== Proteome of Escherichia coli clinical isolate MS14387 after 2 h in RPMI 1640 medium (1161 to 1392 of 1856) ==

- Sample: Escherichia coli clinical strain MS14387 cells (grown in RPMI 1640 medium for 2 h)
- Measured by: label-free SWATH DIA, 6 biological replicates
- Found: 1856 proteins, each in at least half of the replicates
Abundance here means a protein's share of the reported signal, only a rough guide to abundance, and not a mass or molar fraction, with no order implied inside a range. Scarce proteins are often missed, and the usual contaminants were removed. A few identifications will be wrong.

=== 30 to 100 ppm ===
- aas, Bifunctional protein Aas
- alr, Alanine racemase, biosynthetic
- ansA, L-asparaginase 1
- arnB, UDP-4-amino-4-deoxy-L-arabinose--oxoglutarate aminotransferase
- arsC, Arsenate reductase
- artJ, ABC transporter arginine-binding protein 1
- artP, Arginine transport ATP-binding protein ArtP
- basR, Transcriptional regulatory protein BasR
- btuR, Corrinoid adenosyltransferase
- ccdB, Toxin CcdB
- ccmE, Cytochrome c-type biogenesis protein CcmE
- chaB, Putative cation transport regulator ChaB
- cirA, Colicin I receptor
- clsA, Cardiolipin synthase A
- cmoB, tRNA U34 carboxymethyltransferase
- coaD, Phosphopantetheine adenylyltransferase
- cpdA, 3',5'-cyclic adenosine monophosphate phosphodiesterase CpdA
- cpxA, Sensor histidine kinase CpxA
- csdA, Cysteine desulfurase CsdA
- csdE, Sulfur acceptor protein CsdE
- cspB, Cold shock-like protein CspB
- cydB, Cytochrome bd-I ubiquinol oxidase subunit 2
- cysP, Thiosulfate-binding protein
- dapE, Succinyl-diaminopimelate desuccinylase
- dcuA, C4-dicarboxylate transporter DcuA
- dedD, Cell division protein DedD
- degS, Serine endoprotease DegS
- dgoR, Galactonate operon transcriptional repressor
- dppF, Dipeptide transport ATP-binding protein DppF
- dxr, 1-deoxy-D-xylulose 5-phosphate reductoisomerase
- emrA, Multidrug export protein EmrA
- eptC, Phosphoethanolamine transferase EptC
- eutL, Bacterial microcompartment shell protein EutL
- eutM, Bacterial microcompartment shell protein EutM
- fadA, 3-ketoacyl-CoA thiolase FadA
- fadI, 3-ketoacyl-CoA thiolase FadI
- fadL, Long-chain fatty acid transport protein
- fdnG, Formate dehydrogenase, nitrate-inducible, major subunit
- feoB, Fe(2+) transporter FeoB
- fsaB, Fructose-6-phosphate aldolase 2
- ftsN, Cell division protein FtsN
- ftsP, Cell division protein FtsP
- gatB, PTS system galactitol-specific EIIB component
- gcvR, Glycine cleavage system transcriptional repressor
- glgX, Glycogen debranching enzyme
- glpR, Glycerol-3-phosphate regulon repressor
- gmhB, D-glycero-beta-D-manno-heptose-1,7-bisphosphate 7-phosphatase
- gnsA, Protein GnsA
- gntR, HTH-type transcriptional regulator GntR
- gph, Phosphoglycolate phosphatase
- gss, Bifunctional glutathionylspermidine synthetase/amidase
- hda, DnaA regulatory inactivator Hda
- hemD, Uroporphyrinogen-III synthase
- hisD, Histidinol dehydrogenase
- hisG, ATP phosphoribosyltransferase
- hisH, Imidazole glycerol phosphate synthase subunit HisH
- hrpB, ATP-dependent RNA helicase HrpB
- hscB, Co-chaperone protein HscB
- hslJ, Heat shock protein HslJ
- hycE, Formate hydrogenlyase subunit 5
- hycI, Hydrogenase 3 maturation protease
- ibaG, Acid stress protein IbaG
- ibpA, Small heat shock protein IbpA
- kdgK, 2-dehydro-3-deoxygluconokinase
- lamB, Maltoporin
- lhgD, L-2-hydroxyglutarate dehydrogenase
- lnt, Apolipoprotein N-acyltransferase
- lpxB, Lipid-A-disaccharide synthase
- lpxD, UDP-3-O-(3-hydroxymyristoyl)glucosamine N-acyltransferase
- malY, Protein MalY
- menC, o-succinylbenzoate synthase
- mglA, Galactose/methyl galactoside import ATP-binding protein MglA
- mgsA, Methylglyoxal synthase
- mlaB, Intermembrane phospholipid transport system binding protein MlaB
- mlc, DNA-binding transcriptional repressor Mlc
- moeB, Molybdopterin-synthase adenylyltransferase
- mrcA, Penicillin-binding protein 1A
- murB, UDP-N-acetylenolpyruvoylglucosamine reductase
- mutL, DNA mismatch repair protein MutL
- nagK, N-acetyl-D-glucosamine kinase
- nanK, N-acetylmannosamine kinase
- nanR, HTH-type transcriptional repressor NanR
- narI, Respiratory nitrate reductase 1 gamma chain
- nfi, Endonuclease V
- nfo, Endonuclease 4
- nirD, Nitrite reductase (NADH) small subunit
- oppB, Oligopeptide transport system permease protein OppB
- pabC, Aminodeoxychorismate lyase
- panD, Aspartate 1-decarboxylase
- pcm, Protein-L-isoaspartate O-methyltransferase
- pcnB, Poly(A) polymerase I
- pheA, Bifunctional chorismate mutase/prephenate dehydratase
- phoB, Phosphate regulon transcriptional regulatory protein PhoB
- pitA, Low-affinity inorganic phosphate transporter PitA
- plsC, 1-acyl-sn-glycerol-3-phosphate acyltransferase
- prfA, Peptide chain release factor RF1
- priA, Replication restart protein PriA
- pssA, CDP-diacylglycerol--serine O-phosphatidyltransferase PssA
- pstB, Phosphate import ATP-binding protein PstB
- ptsP, Phosphoenolpyruvate-dependent phosphotransferase system
- queE, 7-carboxy-7-deazaguanine synthase
- queF, NADPH-dependent 7-cyano-7-deazaguanine reductase
- radA, DNA repair protein RadA
- rcnB, Nickel/cobalt homeostasis protein RcnB
- repE, Replication initiation protein
- rhlE, ATP-dependent RNA helicase RhlE
- ribA, GTP cyclohydrolase-2
- ribF, Bifunctional riboflavin kinase/FMN adenylyltransferase
- rlhA, 23S rRNA 5-hydroxycytidine C2501 synthase
- rlmN, Dual-specificity RNA methyltransferase RlmN
- rluB, Ribosomal large subunit pseudouridine synthase B
- rluC, Ribosomal large subunit pseudouridine synthase C
- rmf, Ribosome modulation factor
- rna, Ribonuclease I
- rng, Ribonuclease G
- rpmE, Large ribosomal subunit protein bL31
- rpoN, RNA polymerase sigma-54 factor
- rsgA, Small ribosomal subunit biogenesis GTPase RsgA
- rsmB, Ribosomal RNA small subunit methyltransferase B
- rsmD, Ribosomal RNA small subunit methyltransferase D
- rsmE, Ribosomal RNA small subunit methyltransferase E
- ruvA, Holliday junction branch migration complex subunit RuvA
- ruvB, Holliday junction branch migration complex subunit RuvB
- sbmC, DNA gyrase inhibitor
- sdaB, L-serine dehydratase 2
- secF, Protein translocase subunit SecF
- secY, Protein translocase subunit SecY
- serB, Phosphoserine phosphatase
- sixA, Phosphohistidine phosphatase SixA
- speD, S-adenosylmethionine decarboxylase proenzyme
- speG, Spermidine N(1)-acetyltransferase
- spoT, Bifunctional (p)ppGpp synthase/hydrolase SpoT
- srkA, Stress response kinase A
- sufD, Iron-sulfur cluster assembly protein SufD
- tabA, Toxin-antitoxin biofilm protein TabA
- tamA, Translocation and assembly module subunit TamA
- tar, Methyl-accepting chemotaxis protein II
- tatD, 3'-5' ssDNA/RNA exonuclease TatD
- tolQ, Tol-Pal system protein TolQ
- trkA, Trk system potassium uptake protein TrkA
- trmJ, tRNA (cytidine/uridine-2'-O-)-methyltransferase TrmJ
- trpR, Trp operon repressor
- trxC, Thioredoxin 2
- tsaC, Threonylcarbamoyl-AMP synthase
- tusE, Sulfurtransferase TusE
- ubiB, Probable protein kinase UbiB
- ubiH, 2-octaprenyl-6-methoxyphenol hydroxylase
- ulaR, HTH-type transcriptional regulator UlaR
- ung, Uracil-DNA glycosylase
- uvrD, DNA helicase II
- uvrY, Response regulator UvrY
- wecC, UDP-N-acetyl-D-mannosamine dehydrogenase
- xdhB, Putative xanthine dehydrogenase FAD-binding subunit XdhB
- xseB, Exodeoxyribonuclease 7 small subunit
- xylA, Xylose isomerase
- xylB, Xylulose kinase
- yaeP, UPF0253 protein YaeP
- yafC, Uncharacterized HTH-type transcriptional regulator YafC
- yafV, Omega-amidase YafV
- yagU, Inner membrane protein YagU
- yajI, Uncharacterized lipoprotein YajI
- ybaA, Uncharacterized protein YbaA
- ybcJ, Putative RNA-binding protein YbcJ
- ybdK, Putative glutamate--cysteine ligase 2
- ybhF, Probable multidrug ABC transporter ATP-binding protein YbhF
- ybhK, Putative gluconeogenesis factor
- ybiV, Sugar phosphatase YbiV
- yccX, Acylphosphatase
- yciA, Acyl-CoA thioester hydrolase YciA
- yciH, Uncharacterized protein YciH
- yeaH, UPF0229 protein YeaH
- yecD, Isochorismatase family protein YecD
- yeiG, S-formylglutathione hydrolase YeiG
- yejM, Inner membrane protein YejM
- yfcF, Glutathione S-transferase YfcF
- yfcG, Disulfide-bond oxidoreductase YfcG
- yfcL, Uncharacterized protein YfcL
- ygdG, Flap endonuclease Xni
- ygeR, Uncharacterized lipoprotein YgeR
- ygeW, Putative carbamoyltransferase YgeW
- ygfB, UPF0149 protein YgfB
- yggS, Pyridoxal phosphate homeostasis protein
- ygiS, Probable deoxycholate-binding periplasmic protein YgiS
- ygjR, Uncharacterized oxidoreductase YgjR
- yhaJ, Probable HTH-type transcriptional regulator YhaJ
- yhbY, RNA-binding protein YhbY
- yheO, Uncharacterized protein YheO
- yhfA, Protein YhfA
- yieH, 6-phosphogluconate phosphatase
- yigB, 5-amino-6-(5-phospho-D-ribitylamino)uracil phosphatase YigB
- yihI, Der GTPase-activating protein YihI
- yjdI, Uncharacterized protein YjdI
- yjhU, Uncharacterized transcriptional regulator YjhU
- yjiT, Protein YjiT
- ykgG, Uncharacterized protein YkgG
- ynfE, Putative dimethyl sulfoxide reductase chain YnfE
- ynjA, Uncharacterized protein YnjA
- ynjB, Protein YnjB
- yoaC, Uncharacterized protein YoaC
- yohF, Uncharacterized oxidoreductase YohF
- ypeA, Acetyltransferase YpeA
- ypfH, Esterase YpfH
- yqfB, N(4)-acetylcytidine amidohydrolase
- yqjC, Protein YqjC
- zapD, Cell division protein ZapD
- zntA, Zinc/cadmium/lead-transporting P-type ATPase

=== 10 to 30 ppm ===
- allE, (S)-ureidoglycine aminohydrolase
- aroL, Shikimate kinase 2
- betA, Oxygen-dependent choline dehydrogenase
- cca, Multifunctional CCA protein
- cydC, Glutathione/L-cysteine transport system ATP-binding/permease protein CydC
- dsbE, Thiol:disulfide interchange protein DsbE
- epd, D-erythrose-4-phosphate dehydrogenase
- fadD, Long-chain-fatty-acid--CoA ligase
- fldA, Flavodoxin 1
- folX, Dihydroneopterin triphosphate 2'-epimerase
- frdC, Fumarate reductase subunit C
- glrR, Transcriptional regulatory protein GlrR
- ilvB, Acetolactate synthase isozyme 1 large subunit
- malQ, 4-alpha-glucanotransferase
- moaC, Cyclic pyranopterin monophosphate synthase
- murI, Glutamate racemase
- rcsD, Phosphotransferase RcsD
- rlmH, Ribosomal RNA large subunit methyltransferase H
- rsd, Regulator of sigma D
- tatB, Sec-independent protein translocase protein TatB
- uxaB, Altronate oxidoreductase
- ybbO, Uncharacterized oxidoreductase YbbO
- ycaO, Ribosomal protein S12 methylthiotransferase accessory factor YcaO
- ydbH, Probable phospholipid transport protein YdbH
- yidR, Uncharacterized protein YidR
- ykgE, Uncharacterized protein YkgE